Proteome of the human CCRF-CEM T-ALL cell line (1 to 191 of 3642)

CCRF-CEM is a widely used human T-cell acute lymphoblastic leukemia cell line grown in suspension in serum-containing medium. Whole-cell lysates were trypsin-digested and analysed by single-shot label-free LC-MS/MS.

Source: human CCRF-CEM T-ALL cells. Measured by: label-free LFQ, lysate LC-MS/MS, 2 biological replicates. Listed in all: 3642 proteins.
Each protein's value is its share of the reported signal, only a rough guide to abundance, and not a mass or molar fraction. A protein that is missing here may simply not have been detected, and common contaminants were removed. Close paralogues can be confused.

gene	name	abundance (%)
ACTG1	Actin, cytoplasmic 2	3.5
H4C1	Histone H4	3
GAPDH/GAPDHS	Glyceraldehyde-3-phosphate dehydrogenase	2.6
HSP90AA1/HSP90AA5P/HSP90AA2P	Heat shock protein HSP 90-alpha	2.2
TUBA1B/TUBA4B	Tubulin alpha-1B chain	1.8
HSPA8/HSPA2	Heat shock cognate 71 kDa protein	1.6
EEF1A1/EEF1A1P5	Elongation factor 1-alpha 1	1.5
ENO1	Alpha-enolase	1.3
TUBB4B	Tubulin beta-4B chain	1.3
H2AC14/H2AC12/H2AJ/…	Histone H2A type 1-J	1.2
H2BC5	Histone H2B type 1-D	1.2
PPIA/PPIAL4F/PPIAL4C/…	Peptidyl-prolyl cis-trans isomerase A	1
HSP90AB1/HSP90AB3P	Heat shock protein HSP 90-beta	1
VIM/DES/PRPH/…	Vimentin	1
ALDOA/ALDOB	Fructose-bisphosphate aldolase A	0.81
PRDX1	Peroxiredoxin-1	0.7
EEF2	Elongation factor 2	0.69
H1-2	Histone H1.2	0.69
HNRNPA2B1	Heterogeneous nuclear ribonucleoproteins A2/B1	0.69
PKM/PKLR	Pyruvate kinase PKM	0.64
PGK1/PGK2	Phosphoglycerate kinase 1	0.64
LDHA/LDHAL6A/LDHC	L-lactate dehydrogenase A chain	0.61
H3C1/H3-4/H3-5	Histone H3.1	0.6
HNRNPA1/HNRNPA1L2	Heterogeneous nuclear ribonucleoprotein A1	0.58
PFN1	Profilin-1	0.54
LCP1	Plastin-2	0.54
MYH9/ACIN1/MYH7/…	Myosin-9	0.51
HSPD1	60 kDa heat shock protein, mitochondrial	0.51
NCL	Nucleolin	0.5
HNRNPK	Heterogeneous nuclear ribonucleoprotein K	0.47
CSE1L	Exportin-2	0.47
TPI1	Triosephosphate isomerase	0.47
H1-5	Histone H1.5	0.45
EIF4A1	Eukaryotic initiation factor 4A-I	0.42
TUBB/TUBB8B	Tubulin beta chain	0.42
LDHB	L-lactate dehydrogenase B chain	0.42
HMGB1/HMGB1P1	High mobility group protein B1	0.42
CFL1	Cofilin-1	0.41
MSN	Moesin	0.38
ATP5F1B	ATP synthase F(1) complex subunit beta, mitochondrial	0.36
SPTBN1	Spectrin beta chain, non-erythrocytic 1	0.35
CALR	Calreticulin	0.35
HNRNPU	Heterogeneous nuclear ribonucleoprotein U	0.34
NME2/NME2P1	Nucleoside diphosphate kinase B	0.32
RACK1	Small ribosomal subunit protein RACK1	0.31
TMSB4X	Thymosin beta-4	0.29
YWHAE	14-3-3 protein epsilon	0.29
TPM3	Tropomyosin alpha-3 chain	0.29
ATP5F1A	ATP synthase F(1) complex subunit alpha, mitochondrial	0.29
ARHGDIB	Rho GDP-dissociation inhibitor 2	0.28
RAN	GTP-binding nuclear protein Ran	0.27
HNRNPM	Heterogeneous nuclear ribonucleoprotein M	0.26
RPL4	Large ribosomal subunit protein uL4	0.26
LMNB1	Lamin-B1	0.25
PCNA	Proliferating cell nuclear antigen	0.25
HNRNPD	Heterogeneous nuclear ribonucleoprotein D0	0.25
HNRNPH1	Heterogeneous nuclear ribonucleoprotein H	0.24
RPSA	Small ribosomal subunit protein uS2	0.24
SPTAN1	Spectrin alpha chain, non-erythrocytic 1	0.23
YWHAZ	14-3-3 protein zeta/delta	0.23
HNRNPC	Heterogeneous nuclear ribonucleoproteins C1/C2	0.22
FABP5/FABP5P3	Fatty acid-binding protein 5	0.22
HNRNPL	Heterogeneous nuclear ribonucleoprotein L	0.22
DHX9	ATP-dependent RNA helicase A	0.22
WDR1	WD repeat-containing protein 1	0.22
SLC25A5/SLC25A31	ADP/ATP translocase 2	0.22
PRKDC	DNA-dependent protein kinase catalytic subunit	0.22
HSPA5	Endoplasmic reticulum chaperone BiP	0.21
HNRNPA3	Heterogeneous nuclear ribonucleoprotein A3	0.21
CALM3/CALM2/CALM1/…	Calmodulin-3	0.21
EIF5A/EIF5AL1/EIF5A2	Eukaryotic translation initiation factor 5A-1	0.21
TRIM28	Transcription intermediary factor 1-beta	0.21
EEF1G	Elongation factor 1-gamma	0.21
RPS3A	Small ribosomal subunit protein eS1	0.21
CLTC	Clathrin heavy chain 1	0.2
RPS8	Small ribosomal subunit protein eS8	0.2
TFRC	Transferrin receptor protein 1	0.2
PABPC1/PABPC3/PABPC1L	Polyadenylate-binding protein 1	0.2
SFPQ	Splicing factor, proline- and glutamine-rich	0.2
SYNCRIP	Heterogeneous nuclear ribonucleoprotein Q	0.2
UBA1	Ubiquitin-like modifier-activating enzyme 1	0.2
HSPA9	Stress-70 protein, mitochondrial	0.2
CCT2	T-complex protein 1 subunit beta	0.19
DDX17	Probable ATP-dependent RNA helicase DDX17	0.19
GPI	Glucose-6-phosphate isomerase	0.19
CCT8	T-complex protein 1 subunit theta	0.19
PGAM1/PGAM2/PGAM4	Phosphoglycerate mutase 1	0.19
FLNA	Filamin-A	0.18
RPL7A	Large ribosomal subunit protein eL8	0.18
RPLP2/RPLP1	Large ribosomal subunit protein P2	0.18
STIP1	Stress-induced-phosphoprotein 1	0.18
XRCC6	X-ray repair cross-complementing protein 6	0.18
TUBB8	Tubulin beta-8 chain	0.18
PDIA3	Protein disulfide-isomerase A3	0.18
ADA	Adenosine deaminase	0.17
TLN1	Talin-1	0.17
VCP	Transitional endoplasmic reticulum ATPase	0.17
YBX1	Y-box-binding protein 1	0.17
HSP90B1/HSP90B2P	Endoplasmin	0.17
GDI2	Rab GDP dissociation inhibitor beta	0.17
RPS3	Small ribosomal subunit protein uS3	0.17
GSTP1	Glutathione S-transferase P	0.17
PHGDH	D-3-phosphoglycerate dehydrogenase	0.17
PAICS	Bifunctional phosphoribosylaminoimidazole carboxylase/phosphoribosylaminoimidazole succinocarboxamide synthetase	0.17
RPL6	Large ribosomal subunit protein eL6	0.17
MIF	Macrophage migration inhibitory factor	0.17
LGALS1	Galectin-1	0.16
XRCC5	X-ray repair cross-complementing protein 5	0.16
NAP1L1	Nucleosome assembly protein 1-like 1	0.16
EEF1D	Elongation factor 1-delta	0.16
PCBP2	Poly(rC)-binding protein 2	0.16
STMN1	Stathmin	0.16
PTBP1	Polypyrimidine tract-binding protein 1	0.16
TKT	Transketolase	0.16
RPL5	Large ribosomal subunit protein uL18	0.15
DDX39B	Spliceosome RNA helicase DDX39B	0.15
FASN	Fatty acid synthase	0.15
AHCY	Adenosylhomocysteinase	0.15
VDAC1	Non-selective voltage-gated ion channel VDAC1	0.15
CCT3	T-complex protein 1 subunit gamma	0.14
RPL3/RPL3L	Large ribosomal subunit protein uL3	0.14
HSPE1	10 kDa heat shock protein, mitochondrial	0.14
RPS12	Small ribosomal subunit protein eS12	0.14
PPA1	Inorganic pyrophosphatase	0.14
H2BC21/H2BC11/H2BC3/…	Histone H2B type 2-E	0.14
RPL7	Large ribosomal subunit protein uL30	0.14
MDH2	Malate dehydrogenase, mitochondrial	0.14
NPM1	Nucleophosmin	0.14
RPL12	Large ribosomal subunit protein uL11	0.14
IMPDH2	Inosine-5'-monophosphate dehydrogenase 2	0.14
ANXA1	Annexin A1	0.14
ATIC	Bifunctional purine biosynthesis protein ATIC	0.14
RPL10A	Large ribosomal subunit protein uL1	0.14
ILF3	Interleukin enhancer-binding factor 3	0.14
RPLP0/RPLP0P6	Large ribosomal subunit protein uL10	0.14
DPYSL2	Dihydropyrimidinase-related protein 2	0.14
MCM2	DNA replication licensing factor MCM2	0.13
PCBP1/PCBP4	Poly(rC)-binding protein 1	0.13
IDH2	Isocitrate dehydrogenase [NADP], mitochondrial	0.13
HNRNPF	Heterogeneous nuclear ribonucleoprotein F	0.13
CLIC1	Chloride intracellular channel protein 1	0.13
RPS4X	Small ribosomal subunit protein eS4, X isoform	0.13
RPL27	Large ribosomal subunit protein eL27	0.12
HSPA4	Heat shock 70 kDa protein 4	0.12
CORO1A	Coronin-1A	0.12
P4HB	Protein disulfide-isomerase	0.12
CCT5	T-complex protein 1 subunit epsilon	0.12
RANBP1	Ran-specific GTPase-activating protein	0.12
RPS2	Small ribosomal subunit protein uS5	0.12
MCM6	DNA replication licensing factor MCM6	0.12
PSME1	Proteasome activator complex subunit 1	0.12
LRPPRC	Leucine-rich PPR motif-containing protein, mitochondrial	0.12
HINT1	Adenosine 5'-monophosphoramidase HINT1	0.12
KHSRP	Far upstream element-binding protein 2	0.12
MCM7	DNA replication licensing factor MCM7	0.12
RPS18	Small ribosomal subunit protein uS13	0.12
MATR3	Matrin-3	0.12
EPRS1	Bifunctional glutamate/proline--tRNA ligase	0.12
RPL13	Large ribosomal subunit protein eL13	0.12
MACROH2A1	Core histone macro-H2A.1	0.12
PGD	6-phosphogluconate dehydrogenase, decarboxylating	0.12
PEBP1	Phosphatidylethanolamine-binding protein 1	0.12
MTHFD1	C-1-tetrahydrofolate synthase, cytoplasmic	0.12
PA2G4	Proliferation-associated protein 2G4	0.11
FKBP4	Peptidyl-prolyl cis-trans isomerase FKBP4	0.11
RCC2	Protein RCC2	0.11
GANAB	Neutral alpha-glucosidase AB	0.11
CCT7	T-complex protein 1 subunit eta	0.11
PTMA	Prothymosin alpha	0.11
NASP	Nuclear autoantigenic sperm protein	0.11
DDX5	Probable ATP-dependent RNA helicase DDX5	0.11
NONO	Non-POU domain-containing octamer-binding protein	0.11
TOP2A	DNA topoisomerase 2-alpha	0.11
TMPO	Lamina-associated polypeptide 2, isoform alpha	0.11
CCT4	T-complex protein 1 subunit delta	0.11
ANXA6	Annexin A6	0.11
RPL18	Large ribosomal subunit protein eL18	0.11
CAPZA1	F-actin-capping protein subunit alpha-1	0.11
MCM4/MCM8	DNA replication licensing factor MCM4	0.11
KPNB1	Importin subunit beta-1	0.11
TAGLN2/TAGLN3	Transgelin-2	0.11
TCP1	T-complex protein 1 subunit alpha	0.1
SOD1	Superoxide dismutase [Cu-Zn]	0.1
RPS27A/UBB/UBC	Ubiquitin-ribosomal protein eS31 fusion protein	0.1
PARK7	Parkinson disease protein 7	0.1
HMGB2	High mobility group protein B2	0.1
RPS9	Small ribosomal subunit protein uS4	0.1
FUS	RNA-binding protein FUS	0.1
MAPRE1	Microtubule-associated protein RP/EB family member 1	0.1
YWHAB	14-3-3 protein beta/alpha	0.1
ANXA2/ANXA2P2	Annexin A2	0.1

Vimentin, the intermediate filament typical of leukocytes, is among the most abundant proteins, at a level close to HSP90-beta. Glycolytic enzymes, chaperones and histones make up much of the rest of the most abundant proteins.